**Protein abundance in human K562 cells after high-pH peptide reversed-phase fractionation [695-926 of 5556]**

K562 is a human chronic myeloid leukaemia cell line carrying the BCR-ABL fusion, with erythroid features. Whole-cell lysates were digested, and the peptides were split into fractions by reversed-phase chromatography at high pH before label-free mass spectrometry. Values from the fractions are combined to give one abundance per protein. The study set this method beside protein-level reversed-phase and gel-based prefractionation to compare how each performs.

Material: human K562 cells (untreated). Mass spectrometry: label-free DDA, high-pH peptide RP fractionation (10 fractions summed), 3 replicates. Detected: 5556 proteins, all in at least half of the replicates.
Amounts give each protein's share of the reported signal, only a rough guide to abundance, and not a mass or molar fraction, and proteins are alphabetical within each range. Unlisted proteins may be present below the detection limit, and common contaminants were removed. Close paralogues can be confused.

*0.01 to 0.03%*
symbol	accession	protein_name
ACADM	P11310	Medium-chain specific acyl-CoA dehydrogenase, mitochondrial
ACOT7	O00154	Cytosolic acyl coenzyme A thioester hydrolase
ACTC1	P68032	Actin, alpha cardiac muscle 1
ACTL6A	O96019	Actin-like protein 6A
ACTR2	P61160	Actin-related protein 2
ACTR3	P61158	Actin-related protein 3
ADAR	P55265	Double-stranded RNA-specific adenosine deaminase
ADH5	P11766	Alcohol dehydrogenase class-3
AFDN	P55196	Afadin
AFG2A	Q8NB90	ATPase family gene 2 protein homolog A
AGPS	O00116	Alkyldihydroxyacetonephosphate synthase, peroxisomal
AHSA1	O95433	Activator of 90 kDa heat shock protein ATPase homolog 1
AKR1C1	Q04828	Aldo-keto reductase family 1 member C1
ALDH9A1	P49189	4-trimethylaminobutyraldehyde dehydrogenase
ANXA11	P50995	Annexin A11
ANXA5	P08758	Annexin A5
ANXA7	P20073	Annexin A7
API5	Q9BZZ5	Apoptosis inhibitor 5
ARAP1	Q96P48	Arf-GAP with Rho-GAP domain, ANK repeat and PH domain-containing protein 1
ARCN1	P48444	Coatomer subunit delta
ATG7	O95352	Ubiquitin-like modifier-activating enzyme ATG7
ATP5PD	O75947	ATP synthase peripheral stalk subunit d, mitochondrial
ATP6V1B2	P21281	V-type proton ATPase subunit B, brain isoform
BCAT1	P54687	Branched-chain-amino-acid aminotransferase, cytosolic
BLVRA	P53004	Biliverdin reductase A
BMS1	Q14692	Ribosome biogenesis protein BMS1 homolog
BOP1	Q14137	Ribosome biogenesis protein BOP1
BRIX1	Q8TDN6	Ribosome biogenesis protein BRX1 homolog
BUB3	O43684	Mitotic checkpoint protein BUB3
CAPN1	P07384	Calpain-1 catalytic subunit
CAPRIN1	Q14444	Caprin-1
CAPZA2	P47755	F-actin-capping protein subunit alpha-2
CCAR2	Q8N163	Cell cycle and apoptosis regulator protein 2
CD2AP	Q9Y5K6	CD2-associated protein
CDC37	Q16543	Hsp90 co-chaperone Cdc37
CDK11B	P21127	Cyclin-dependent kinase 11B
CHCHD3	Q9NX63	MICOS complex subunit MIC19
CHERP	Q8IWX8	Calcium homeostasis endoplasmic reticulum protein
CNDP2	Q96KP4	Cytosolic non-specific dipeptidase
COPB2	P35606	Coatomer subunit beta'
COPG1	Q9Y678	Coatomer subunit gamma-1
COX7A2L	O14548	Cytochrome c oxidase subunit 7A2-like, mitochondrial
CPNE3	O75131	Copine-3
CPOX	P36551	Oxygen-dependent coproporphyrinogen-III oxidase, mitochondrial
CPSF1	Q10570	Cleavage and polyadenylation specificity factor subunit 1
CPSF2	Q9P2I0	Cleavage and polyadenylation specificity factor subunit 2
CPSF3	Q9UKF6	Cleavage and polyadenylation specificity factor subunit 3
CRYZ	Q08257	Quinone oxidoreductase
CSNK2A1	P68400	Casein kinase II subunit alpha
CSTF3	Q12996	Cleavage stimulation factor subunit 3
CTPS1	P17812	CTP synthase 1
CTTN	Q14247	Src substrate cortactin
CUL1	Q13616	Cullin-1
CUL4B	Q13620	Cullin-4B
CYC1	P08574	Cytochrome c1, heme protein, mitochondrial
DAZAP1	Q96EP5	DAZ-associated protein 1
DCTN2	Q13561	Dynactin subunit 2
DDX18	Q9NVP1	ATP-dependent RNA helicase DDX18
DDX23	Q9BUQ8	Probable ATP-dependent RNA helicase DDX23
DDX39A	O00148	ATP-dependent RNA helicase DDX39A
DDX42	Q86XP3	ATP-dependent RNA helicase DDX42
DDX6	P26196	Probable ATP-dependent RNA helicase DDX6
DEK	P35659	Protein DEK
DNM1L	O00429	Dynamin-1-like protein
DNPH1	O43598	5-hydroxymethyl-dUMP N-hydrolase
DRG1	Q9Y295	Developmentally-regulated GTP-binding protein 1
DSTN	P60981	Destrin
EBNA1BP2	Q99848	Probable rRNA-processing protein EBP2
EDC4	Q6P2E9	Enhancer of mRNA-decapping protein 4
EIF2A	Q9BY44	Eukaryotic translation initiation factor 2A
EIF3F	O00303	Eukaryotic translation initiation factor 3 subunit F
EIF3H	O15372	Eukaryotic translation initiation factor 3 subunit H
ELOB	Q15370	Elongin-B
ELP2	Q6IA86	Elongator complex protein 2
EPB41	P11171	Protein 4.1
EPB41L2	O43491	Band 4.1-like protein 2
EPPK1	P58107	Epiplakin
ERP44	Q9BS26	Endoplasmic reticulum resident protein 44
ESD	P10768	S-formylglutathione hydrolase
ESYT1	Q9BSJ8	Extended synaptotagmin-1
FAF1	Q9UNN5	FAS-associated factor 1
FAH	P16930	Fumarylacetoacetase
FARSA	Q9Y285	Phenylalanine--tRNA ligase alpha subunit
FAU	P62861	Ubiquitin-like FUBI-ribosomal protein eS30 fusion protein
FDXR	P22570	NADPH:adrenodoxin oxidoreductase, mitochondrial
FLII	Q13045	Protein flightless-1 homolog
FUBP3	Q96I24	Far upstream element-binding protein 3
G3BP2	Q9UN86	Ras GTPase-activating protein-binding protein 2
GAGE13	Q4V321	G antigen 13
GAGE4	P0DSO3	G antigen 4
GFM1	Q96RP9	Elongation factor G, mitochondrial
GLUD1	P00367	Glutamate dehydrogenase 1, mitochondrial
GNL3	Q9BVP2	Guanine nucleotide-binding protein-like 3
GOT2	P00505	Aspartate aminotransferase, mitochondrial
GRB2	P62993	Growth factor receptor-bound protein 2
H1-4	P10412	Histone H1.4
HARS1	P12081	Histidine--tRNA ligase, cytoplasmic
HAT1	O14929	Histone acetyltransferase type B catalytic subunit
HBS1L	Q9Y450	HBS1-like protein
HPRT1	P00492	Hypoxanthine-guanine phosphoribosyltransferase
HSDL2	Q6YN16	Hydroxysteroid dehydrogenase-like protein 2
HSPA4L	O95757	Heat shock 70 kDa protein 4L
IARS2	Q9NSE4	Isoleucine--tRNA ligase, mitochondrial
IDE	P14735	Insulin-degrading enzyme
IDH1	O75874	Isocitrate dehydrogenase [NADP] cytoplasmic
KDM3B	Q7LBC6	Lysine-specific demethylase 3B
KIF2C	Q99661	Kinesin-like protein KIF2C
KTN1	Q86UP2	Kinectin
LETM1	O95202	Mitochondrial proton/calcium exchanger protein
LTV1	Q96GA3	Protein LTV1 homolog
LYAR	Q9NX58	Cell growth-regulating nucleolar protein
MACROH2A1	O75367	Core histone macro-H2A.1
MAD2L1	Q13257	Mitotic spindle assembly checkpoint protein MAD2A
MAP1B	P46821	Microtubule-associated protein 1B
MEPCE	Q7L2J0	7SK snRNA methylphosphate capping enzyme
METAP2	P50579	Methionine aminopeptidase 2
NAA10	P41227	N-alpha-acetyltransferase 10
NACA4P	Q9BZK3	Putative nascent polypeptide-associated complex subunit alpha-like protein
NANS	Q9NR45	N-acetylneuraminate-9-phosphate synthase
NAPA	P54920	Alpha-soluble NSF attachment protein
NCBP1	Q09161	Nuclear cap-binding protein subunit 1
NNT	Q13423	NAD(P) transhydrogenase, mitochondrial
NOP58	Q9Y2X3	Nucleolar protein 58
NSD3	Q9BZ95	Histone-lysine N-methyltransferase NSD3
NSF	P46459	Vesicle-fusing ATPase
NUDCD2	Q8WVJ2	NudC domain-containing protein 2
NUDT21	O43809	Cleavage and polyadenylation specificity factor subunit 5
NUP155	O75694	Nuclear pore complex protein Nup155
NUP160	Q12769	Nuclear pore complex protein Nup160
OPA1	O60313	Dynamin-like GTPase OPA1, mitochondrial
PDLIM1	O00151	PDZ and LIM domain protein 1
PHGDH	O43175	D-3-phosphoglycerate dehydrogenase
PICALM	Q13492	Phosphatidylinositol-binding clathrin assembly protein
PKP3	Q9Y446	Plakophilin-3
PMPCA	Q10713	Mitochondrial-processing peptidase subunit alpha
POLR1A	O95602	DNA-directed RNA polymerase I subunit RPA1
PPAN	Q9NQ55	Suppressor of SWI4 1 homolog
PPIH	O43447	Peptidyl-prolyl cis-trans isomerase H
PPM1G	O15355	Protein phosphatase 1G
PPP1R10	Q96QC0	Serine/threonine-protein phosphatase 1 regulatory subunit 10
PRDX5	P30044	Peroxiredoxin-5, mitochondrial
PRPF4	O43172	U4/U6 small nuclear ribonucleoprotein Prp4
PRPF40A	O75400	Pre-mRNA-processing factor 40 homolog A
PSIP1	O75475	PC4 and SFRS1-interacting protein
PSMA4	P25789	Proteasome subunit alpha type-4
PSMB7	Q99436	Proteasome subunit beta type-7
PSME1	Q06323	Proteasome activator complex subunit 1
PTPN11	Q06124	Tyrosine-protein phosphatase non-receptor type 11
PTPN23	Q9H3S7	Tyrosine-protein phosphatase non-receptor type 23
PYCR1	P32322	Pyrroline-5-carboxylate reductase 1, mitochondrial
RAB7A	P51149	Ras-related protein Rab-7a
RAD23B	P54727	UV excision repair protein RAD23 homolog B
RAD50	Q92878	DNA repair protein RAD50
RBM8A	Q9Y5S9	RNA-binding protein 8A
RHOC	P08134	Rho-related GTP-binding protein RhoC
ROCK2	O75116	Rho-associated protein kinase 2
RPA1	P27694	Replication protein A 70 kDa DNA-binding subunit
RPL15	P61313	Large ribosomal subunit protein eL15
RPL19	P84098	Large ribosomal subunit protein eL19
RPL34	P49207	Large ribosomal subunit protein eL34
RPL36	Q9Y3U8	Large ribosomal subunit protein eL36
RPL38	P63173	Large ribosomal subunit protein eL38
RPRD1B	Q9NQG5	Regulation of nuclear pre-mRNA domain-containing protein 1B
RPS15	P62841	Small ribosomal subunit protein uS19
RPS23	P62266	Small ribosomal subunit protein uS12
RPS27	P42677	Small ribosomal subunit protein eS27
RPS27L	Q71UM5	Ribosomal protein eS27-like
RRP12	Q5JTH9	RRP12-like protein
RTN4	Q9NQC3	Reticulon-4
RTRAF	Q9Y224	RNA transcription, translation and transport factor protein
S100A11	P31949	Protein S100-A11
SARNP	P82979	SAP domain-containing ribonucleoprotein
SEC24C	P53992	Protein transport protein Sec24C
SEPTIN5	Q99719	Septin-5
SF1	Q15637	Splicing factor 1
SH3GLB1	Q9Y371	Endophilin-B1
SKP1	P63208	S-phase kinase-associated protein 1
SLC25A13	Q9UJS0	Electrogenic aspartate/glutamate antiporter SLC25A13, mitochondrial
SLTM	Q9NWH9	SAFB-like transcription modulator
SMARCC2	Q8TAQ2	SWI/SNF complex subunit SMARCC2
SMU1	Q2TAY7	WD40 repeat-containing protein SMU1
SNRNP40	Q96DI7	U5 small nuclear ribonucleoprotein 40 kDa protein
SNRPA	P09012	U1 small nuclear ribonucleoprotein A
SNRPA1	P09661	U2 small nuclear ribonucleoprotein A'
SNRPGP15	A8MWD9	Putative small nuclear ribonucleoprotein G-like protein 15
SNU13	P55769	NHP2-like protein 1
SNX1	Q13596	Sorting nexin-1
SPAG5	Q96R06	Sperm-associated antigen 5
SPAG9	O60271	C-Jun-amino-terminal kinase-interacting protein 4
SPTB	P11277	Spectrin beta chain, erythrocytic
SRP14	P37108	Signal recognition particle 14 kDa protein
SRP54	P61011	Signal recognition particle subunit SRP54
SRP68	Q9UHB9	Signal recognition particle subunit SRP68
SRP72	O76094	Signal recognition particle subunit SRP72
SRPK1	Q96SB4	SRSF protein kinase 1
SRRM1	Q8IYB3	Serine/arginine repetitive matrix protein 1
SSBP1	Q04837	Single-stranded DNA-binding protein, mitochondrial
STAT3	P40763	Signal transducer and activator of transcription 3
SUGP1	Q8IWZ8	SURP and G-patch domain-containing protein 1
SUPT5H	O00267	Transcription elongation factor SPT5
TARDBP	Q13148	TAR DNA-binding protein 43
TIMM44	O43615	Mitochondrial import inner membrane translocase subunit TIM44
TMSB10	P63313	Thymosin beta-10
TNPO3	Q9Y5L0	Transportin-3
TP53BP1	Q12888	TP53-binding protein 1
TRMT10C	Q7L0Y3	tRNA methyltransferase 10 homolog C
TRMT2A	Q8IZ69	tRNA (uracil-5-)-methyltransferase homolog A
TSR1	Q2NL82	Pre-rRNA-processing protein TSR1 homolog
TTLL12	Q14166	Tubulin--tyrosine ligase-like protein 12
TYMS	P04818	Thymidylate synthase
UBA2	Q9UBT2	SUMO-activating enzyme subunit 2
UBAP2L	Q14157	Ubiquitin-associated protein 2-like
UBE2K	P61086	Ubiquitin-conjugating enzyme E2 K
UBE3A	Q05086	Ubiquitin-protein ligase E3A
UBTF	P17480	Nucleolar transcription factor 1
UCHL5	Q9Y5K5	Ubiquitin carboxyl-terminal hydrolase isozyme L5
UNC45A	Q9H3U1	Protein unc-45 homolog A
UQCRC2	P22695	Cytochrome b-c1 complex subunit 2, mitochondrial
URB1	O60287	Nucleolar pre-ribosomal-associated protein 1
UROD	P06132	Uroporphyrinogen decarboxylase
USP10	Q14694	Ubiquitin carboxyl-terminal hydrolase 10
USP5	P45974	Ubiquitin carboxyl-terminal hydrolase 5
UTP14A	Q9BVJ6	U3 small nucleolar RNA-associated protein 14 homolog A
UTP15	Q8TED0	U3 small nucleolar RNA-associated protein 15 homolog
VAPA	Q9P0L0	Vesicle-associated membrane protein-associated protein A
VPS29	Q9UBQ0	Vacuolar protein sorting-associated protein 29
WDR36	Q8NI36	WD repeat-containing protein 36
WDR6	Q9NNW5	tRNA (34-2'-O)-methyltransferase regulator WDR6
XRN2	Q9H0D6	5'-3' exoribonuclease 2
YME1L1	Q96TA2	ATP-dependent zinc metalloprotease YME1L1
ZC3HAV1	Q7Z2W4	Zinc finger CCCH-type antiviral protein 1
ZNF609	O15014	Zinc finger protein 609